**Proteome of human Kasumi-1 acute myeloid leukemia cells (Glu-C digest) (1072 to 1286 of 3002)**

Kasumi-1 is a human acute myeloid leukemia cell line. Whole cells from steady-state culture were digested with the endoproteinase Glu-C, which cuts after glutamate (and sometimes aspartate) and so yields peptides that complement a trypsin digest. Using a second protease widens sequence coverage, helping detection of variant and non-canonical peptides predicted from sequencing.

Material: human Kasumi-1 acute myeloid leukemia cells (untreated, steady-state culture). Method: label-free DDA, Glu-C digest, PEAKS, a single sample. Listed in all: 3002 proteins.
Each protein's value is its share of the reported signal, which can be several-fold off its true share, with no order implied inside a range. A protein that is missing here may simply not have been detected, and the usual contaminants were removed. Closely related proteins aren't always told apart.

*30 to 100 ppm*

| gene | protein name |
| --- | --- |
| ACAA1 | 3-ketoacyl-CoA thiolase, peroxisomal |
| ACOT2 | Acyl-coenzyme A thioesterase 2, mitochondrial |
| ACTL8 | Actin-like protein 8 |
| AK4 | Adenylate kinase 4, mitochondrial |
| ALYREF | THO complex subunit 4 |
| ANKMY2 | Ankyrin repeat and MYND domain-containing protein 2 |
| ANXA6 | Annexin A6 |
| AP2A1 | AP-2 complex subunit alpha-1 |
| ARAP1 | Arf-GAP with Rho-GAP domain, ANK repeat and PH domain-containing protein 1 |
| ARHGAP1 | Rho GTPase-activating protein 1 |
| ARHGAP45 | Rho GTPase-activating protein 45 |
| ARHGEF7 | Rho guanine nucleotide exchange factor 7 |
| ARL6IP4 | ADP-ribosylation factor-like protein 6-interacting protein 4 |
| ATIC | Bifunctional purine biosynthesis protein ATIC |
| BLMH | Bleomycin hydrolase |
| BOLA3 | BolA-like protein 3 |
| BRD3 | Bromodomain-containing protein 3 |
| BTF3 | Transcription factor BTF3 |
| CCDC6 | Coiled-coil domain-containing protein 6 |
| CCDC88A | Girdin |
| CCM2 | Cerebral cavernous malformations 2 protein |
| CCS | Copper chaperone for superoxide dismutase |
| CD2AP | CD2-associated protein |
| CD59 | CD59 glycoprotein |
| CDS2 | Phosphatidate cytidylyltransferase 2 |
| CEP131 | Centrosomal protein of 131 kDa |
| CES3 | Carboxylesterase 3 |
| CFAP298 | Cilia- and flagella-associated protein 298 |
| CGAS | Cyclic GMP-AMP synthase |
| CLUH | Clustered mitochondria protein homolog |
| CNOT1 | CCR4-NOT transcription complex subunit 1 |
| COPG2 | Coatomer subunit gamma-2 |
| COPS3 | COP9 signalosome complex subunit 3 |
| CPSF3 | Cleavage and polyadenylation specificity factor subunit 3 |
| CPSF7 | Cleavage and polyadenylation specificity factor subunit 7 |
| CRELD2 | Protein disulfide isomerase CRELD2 |
| CRNKL1 | Crooked neck-like protein 1 |
| CSNK2A1 | Casein kinase II subunit alpha |
| CSTF3 | Cleavage stimulation factor subunit 3 |
| CTNNBL1 | Beta-catenin-like protein 1 |
| CTSA | Lysosomal protective protein |
| DCAF13 | DDB1- and CUL4-associated factor 13 |
| DDX50 | ATP-dependent RNA helicase DDX50 |
| DDX51 | ATP-dependent RNA helicase DDX51 |
| DDX6 | Probable ATP-dependent RNA helicase DDX6 |
| DHX38 | Pre-mRNA-splicing factor ATP-dependent RNA helicase PRP16 |
| DIMT1 | Dimethyladenosine transferase |
| DNAJC2 | DnaJ homolog subfamily C member 2 |
| DSCC1 | Sister chromatid cohesion protein DCC1 |
| EHMT1 | Histone-lysine N-methyltransferase EHMT1 |
| EIF3B | Eukaryotic translation initiation factor 3 subunit B |
| EIF4EBP1 | Eukaryotic translation initiation factor 4E-binding protein 1 |
| ELMOD2 | ELMO domain-containing protein 2 |
| ERP44 | Endoplasmic reticulum resident protein 44 |
| ETV6 | Transcription factor ETV6 |
| FAF2 | FAS-associated factor 2 |
| FASTKD5 | FAST kinase domain-containing protein 5, mitochondrial |
| FDPS | Farnesyl pyrophosphate synthase |
| FH | Fumarate hydratase, mitochondrial |
| FUS | RNA-binding protein FUS |
| GFM2 | Ribosome-releasing factor 2, mitochondrial |
| GGCT | Gamma-glutamylcyclotransferase |
| GNPDA1 | Glucosamine-6-phosphate deaminase 1 |
| GOSR2 | Golgi SNAP receptor complex member 2 |
| GPX1 | Glutathione peroxidase 1 |
| GTF2F2 | General transcription factor IIF subunit 2 |
| HDHD5 | Haloacid dehalogenase-like hydrolase domain-containing 5 |
| HEATR1 | HEAT repeat-containing protein 1 |
| HELLS | Lymphoid-specific helicase |
| HIGD2A | HIG1 domain family member 2A, mitochondrial |
| HIP1R | Huntingtin-interacting protein 1-related protein |
| HMG20A | High mobility group protein 20A |
| HNRNPD | Heterogeneous nuclear ribonucleoprotein D0 |
| HTATSF1 | 17S U2 SnRNP complex component HTATSF1 |
| IDE | Insulin-degrading enzyme |
| IDH2 | Isocitrate dehydrogenase [NADP], mitochondrial |
| IDH3G | Isocitrate dehydrogenase [NAD] subunit gamma, mitochondrial |
| IFT27 | Intraflagellar transport protein 27 homolog |
| IGF2R | Cation-independent mannose-6-phosphate receptor |
| IK | Protein Red |
| ILVBL | 2-hydroxyacyl-CoA lyase 2 |
| ISOC2 | Isochorismatase domain-containing protein 2 |
| ITPA | Inosine triphosphate pyrophosphatase |
| KGD4 | Alpha-ketoglutarate dehydrogenase component 4 |
| KIF2A | Kinesin-like protein KIF2A |
| KIF4A | Chromosome-associated kinesin KIF4A |
| LARP4 | La-related protein 4 |
| LARP7 | La-related protein 7 |
| LDHA | L-lactate dehydrogenase A chain |
| LIG1 | DNA ligase 1 |
| LIG3 | DNA ligase 3 |
| LIN7C | Protein lin-7 homolog C |
| LUZP1 | Leucine zipper protein 1 |
| LYN | Tyrosine-protein kinase Lyn |
| MAGED2 | Melanoma-associated antigen D2 |
| MESD | LRP chaperone MESD |
| MIDEAS | Mitotic deacetylase-associated SANT domain protein |
| MPI | Mannose-6-phosphate isomerase |
| MRPL16 | Large ribosomal subunit protein uL16m |
| MRPS6 | Small ribosomal subunit protein bS6m |
| NAMPT | Nicotinamide phosphoribosyltransferase |
| NAPG | Gamma-soluble NSF attachment protein |
| NCAPG | Condensin complex subunit 3 |
| NDC80 | Kinetochore protein NDC80 homolog |
| NDUFS3 | NADH dehydrogenase [ubiquinone] iron-sulfur protein 3, mitochondrial |
| NELFE | Negative elongation factor E |
| NIBAN1 | Protein Niban 1 |
| NOC3L | Nucleolar complex protein 3 homolog |
| NOL7 | U3 small nucleolar RNA-associated protein NOL7 |
| NOP16 | Nucleolar protein 16 |
| NOP53 | Ribosome biogenesis protein NOP53 |
| NTPCR | Cancer-related nucleoside-triphosphatase |
| NUDT1 | Oxidized purine nucleoside triphosphate hydrolase |
| NUF2 | Kinetochore protein Nuf2 |
| NUMA1 | Nuclear mitotic apparatus protein 1 |
| NUP205 | Nuclear pore complex protein Nup205 |
| NUTF2 | Nuclear transport factor 2 |
| OSTF1 | Osteoclast-stimulating factor 1 |
| OTUD6B | Deubiquitinase OTUD6B |
| P3H1 | Prolyl 3-hydroxylase 1 |
| PAIP2 | Polyadenylate-binding protein-interacting protein 2 |
| PBXIP1 | Pre-B-cell leukemia transcription factor-interacting protein 1 |
| PCF11 | Pre-mRNA cleavage complex 2 protein Pcf11 |
| PCID2 | PCI domain-containing protein 2 |
| PFDN1 | Prefoldin subunit 1 |
| PGM2 | Phosphopentomutase |
| PHF3 | PHD finger protein 3 |
| PLS3 | Plastin-3 |
| POLDIP3 | Polymerase delta-interacting protein 3 |
| PPHLN1 | Periphilin-1 |
| PPIG | Peptidyl-prolyl cis-trans isomerase G |
| PPM1F | Protein phosphatase 1F |
| PPP1R10 | Serine/threonine-protein phosphatase 1 regulatory subunit 10 |
| PPP1R7 | Protein phosphatase 1 regulatory subunit 7 |
| PRCC | Proline-rich protein PRCC |
| PRKAR1A | cAMP-dependent protein kinase type I-alpha regulatory subunit |
| PRMT1 | Protein arginine N-methyltransferase 1 |
| PRPF3 | U4/U6 small nuclear ribonucleoprotein Prp3 |
| PRRC1 | Protein PRRC1 |
| PSMD1 | 26S proteasome non-ATPase regulatory subunit 1 |
| PSMD8 | 26S proteasome non-ATPase regulatory subunit 8 |
| PSTPIP2 | Proline-serine-threonine phosphatase-interacting protein 2 |
| PTCD3 | Small ribosomal subunit protein mS39 |
| PTPN1 | Tyrosine-protein phosphatase non-receptor type 1 |
| PYGB | Glycogen phosphorylase, brain form |
| RACK1 | Small ribosomal subunit protein RACK1 |
| RAP1B | Ras-related protein Rap-1b |
| RBM27 | RNA-binding protein 27 |
| RBMX | RNA-binding motif protein, X chromosome |
| RFX5 | DNA-binding protein RFX5 |
| RIF1 | Telomere-associated protein RIF1 |
| RNASEH2A | Ribonuclease H2 subunit A |
| RNASEH2C | Ribonuclease H2 subunit C |
| ROCK2 | Rho-associated protein kinase 2 |
| RPL26L1 | Ribosomal protein uL24-like |
| RPL31 | Large ribosomal subunit protein eL31 |
| RPL7L1 | Ribosomal protein uL30-like |
| RPP30 | Ribonuclease P protein subunit p30 |
| RPS27L | Ribosomal protein eS27-like |
| RPS9 | Small ribosomal subunit protein uS4 |
| RSRC1 | Serine/Arginine-related protein 53 |
| SAFB | Scaffold attachment factor B1 |
| SAFB2 | Scaffold attachment factor B2 |
| SAP30BP | SAP30-binding protein |
| SARS1 | Serine--tRNA ligase, cytoplasmic |
| SCAF4 | SR-related and CTD-associated factor 4 |
| SDAD1 | Protein SDA1 homolog |
| SEC24A | Protein transport protein Sec24A |
| SET | Protein SET |
| SF3B4 | Splicing factor 3B subunit 4 |
| SIRT1 | NAD-dependent protein deacetylase sirtuin-1 |
| SLC29A1 | Equilibrative nucleoside transporter 1 |
| SLC38A5 | Sodium-coupled neutral amino acid transporter 5 |
| SLC4A1AP | Kanadaptin |
| SMC4 | Structural maintenance of chromosomes protein 4 |
| SNRPF | Small nuclear ribonucleoprotein F |
| SNW1 | SNW domain-containing protein 1 |
| SP1 | Transcription factor Sp1 |
| SRM | Spermidine synthase |
| SRP14 | Signal recognition particle 14 kDa protein |
| SRSF2 | Serine/arginine-rich splicing factor 2 |
| STAU1 | Double-stranded RNA-binding protein Staufen homolog 1 |
| STK4 | Serine/threonine-protein kinase 4 |
| STRAP | Serine-threonine kinase receptor-associated protein |
| SUCLG2 | Succinate--CoA ligase [GDP-forming] subunit beta, mitochondrial |
| SYMPK | Symplekin |
| TAF12 | Transcription initiation factor TFIID subunit 12 |
| TDRD3 | Tudor domain-containing protein 3 |
| THEM6 | Protein THEM6 |
| THOC2 | THO complex subunit 2 |
| TMED2 | Transmembrane emp24 domain-containing protein 2 |
| TMX3 | Protein disulfide-isomerase TMX3 |
| TOMM40 | Mitochondrial import receptor subunit TOM40 homolog |
| TOPBP1 | DNA topoisomerase 2-binding protein 1 |
| TPX2 | Targeting protein for Xklp2 |
| TRIM65 | E3 ubiquitin-protein ligase TRIM65 |
| TTC27 | Tetratricopeptide repeat protein 27 |
| TUBGCP2 | Gamma-tubulin complex component 2 |
| UAP1 | UDP-N-acetylhexosamine pyrophosphorylase |
| UBE2D2 | Ubiquitin-conjugating enzyme E2 D2 |
| UGGT1 | UDP-glucose:glycoprotein glucosyltransferase 1 |
| UNK | RING finger protein unkempt homolog |
| UROD | Uroporphyrinogen decarboxylase |
| USP7 | Ubiquitin carboxyl-terminal hydrolase 7 |
| VAMP7 | Vesicle-associated membrane protein 7 |
| VPS26A | Vacuolar protein sorting-associated protein 26A |
| VPS37B | Vacuolar protein sorting-associated protein 37B |
| VPS4B | Vacuolar protein sorting-associated protein 4B |
| WASHC5 | WASH complex subunit 5 |
| WDR75 | WD repeat-containing protein 75 |
| XPO5 | Exportin-5 |
| YKT6 | Synaptobrevin homolog YKT6 |
| YTHDF2 | YTH domain-containing family protein 2 |
| ZC3HAV1L | Zinc finger CCCH-type antiviral protein 1-like |
| ZNF706 | Zinc finger protein 706 |